Hsp90 co-chaperone HCH1 (HCH1), Saccharomyces cerevisiae

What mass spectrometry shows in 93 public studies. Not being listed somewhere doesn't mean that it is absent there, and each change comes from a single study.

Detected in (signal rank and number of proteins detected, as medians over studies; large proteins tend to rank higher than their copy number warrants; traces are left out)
- colonies: #600 of 2500 (1 study)
- cultured cells: #680 of 3000 (82 studies, middle half 580 to 830)
- meiotic cells: #880 of 2600 (1 study)

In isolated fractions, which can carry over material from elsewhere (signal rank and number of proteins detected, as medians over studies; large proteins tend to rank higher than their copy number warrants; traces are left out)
- cultured cells, nucleus: #370 of 3300 (1 study)
- cultured cells, cytosol: #380 of 2600 (1 study)
- cultured cells, carbonate-washed membranes: #490 of 2900 (1 study)
- cultured cells, soluble fraction: #600 of 2700 (2 studies, 500 to 690)
- cultured cells, crude membranes: #840 of 3500 (1 study)
- cultured cells, chromatin: #970 of 4300 (2 studies, 880 to 1100)

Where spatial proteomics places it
- cytosol: yeast cells

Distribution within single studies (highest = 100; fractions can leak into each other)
- fractions of cultured cells: carbonate-washed membranes 100, whole 92, crude membranes 55, ER membranes, Rtn1 immunoisolation 30
- fractions of cultured cells: 30 kDa filter retentate 100, 50 kDa filter retentate 50, 100 kDa filter retentate 34
- fractions of cultured cells: cytosol 100, 3,000 g pellet 29, 24,000 g pellet 25, 12,000 g pellet 25, down to 78,000 g pellet 8

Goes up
- Saccharomyces cerevisiae P1 strain colonies grown 4 days on GMA medium | whi2 deletion vs wild type | 1.6x (n=3)
- Saccharomyces cerevisiae P1 strain colonies grown 4 days on GMA medium | psr1 psr2 double deletion vs wild type | 2x (n=3)
- wild-type Saccharomyces cerevisiae cells grown in SCD medium | rpn4 deletion vs wild type, both untreated | 1.7x (n=4)
- Saccharomyces cerevisiae cultures (total lysate) | 42 °C for 30 min vs 25 °C | 2.4x (n=3)
- soluble fraction of Saccharomyces cerevisiae cultures | 37 °C for 30 min vs 25 °C | 1.5x (n=6)
- soluble fraction of Saccharomyces cerevisiae cultures | 42 °C for 30 min vs 25 °C | 1.6x (n=6)
- BY4741 yeast cells | NatB catalytic subunit (naa20) knockout vs wild type, both in synthetic complete medium at 30 °C | 1.7x (n=4)
- Saccharomyces cerevisiae cells in culture, treated with bortezomib | heat stress 37 °C for 30 min vs 25 °C, both with bortezomib | 2.4x (n=3)
- Saccharomyces cerevisiae cells in culture, treated with bortezomib | heat stress 42 °C for 30 min vs 25 °C, both with bortezomib | 1.7x (n=3)
- Saccharomyces cerevisiae cells grown in synthetic complete glucose medium | ups1Δ vs wild type | 1.6x (n=4)
- Saccharomyces cerevisiae cells | 42 °C for 60 min vs 25 °C, wild type | 3.2x (n=3)
- Saccharomyces cerevisiae cells | 37 °C for 60 min vs 25 °C, wild type | 1.9x (n=3)
- Saccharomyces cerevisiae anchor-away strain cells | 42 °C for 30 min vs 25 °C, control strain | 1.8x (n=3)
- Saccharomyces cerevisiae anchor-away strain cells | 42 °C for 30 min vs 25 °C, Hsf1-depleted Msn2/4-deleted cells | 3.4x (n=3)
- formaldehyde cross-linked total lysate (low-speed clarified) of Saccharomyces cerevisiae cells expressing Myc-tagged Tpk3 | heat stress (39 C) vs unstressed | 1.9x (n=3)
- high-speed sedimentation fractions of cross-linked lysate of Saccharomyces cerevisiae cells expressing Myc-tagged Tpk3 | heat stress (39 C) vs unstressed, supernatant fraction | 1.6x (n=3)
- clarified lysate of Saccharomyces cerevisiae BY4742 cells from log-phase culture | desiccated and rehydrated soluble fraction vs total lysate | 1.5x (n=3)
- haploid Saccharomyces cerevisiae cells grown in SCD medium | prior heat shock vs no heat shock, 1 h glucose starvation with antimycin A | 1.5x (n=4)

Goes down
- soluble fraction of Saccharomyces cerevisiae cultures | 46 °C for 30 min vs 25 °C | 4.6x (n=3)
- Saccharomyces cerevisiae cells | Hsf1 depletion with Msn2/Msn4 deletion vs wild type, at 42 °C for 60 min | 2.6x (n=3)
- sucrose gradient fractions of formaldehyde-crosslinked cytoplasmic extracts from Saccharomyces cerevisiae BY4741 cells | 0.45 mM H2O2 (15 min) vs untreated, monosome fraction | 4x (n=4)
- Saccharomyces cerevisiae cells | ethanol vs glucose as carbon source, wild type | 2.6x (n=4)

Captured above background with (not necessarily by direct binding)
- anti-HA pull-downs from Saccharomyces cerevisiae cell lysates | HA-PUB1 mutant N pull-down vs background control pull-down | 5.5x (n=5)
- anti-GFP pull-downs from Saccharomyces cerevisiae cells expressing GFP or GFP-Sgt1 | GFP-Sgt1 pull-down vs GFP alone, after heat shock at 42 °C for 30 min | 2.1x (n=4)
- anti-GFP pull-downs from rapamycin-treated Saccharomyces cerevisiae cells | eGFP-Atg8 pull-down vs untagged control | 2.6x (n=4)

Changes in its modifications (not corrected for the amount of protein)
- S49 phosphorylation (P53834): Saccharomyces cerevisiae cells grown in SD medium | 8 days of starvation vs exponential growth, both untreated | quantified only in day 8 untreated (n=3)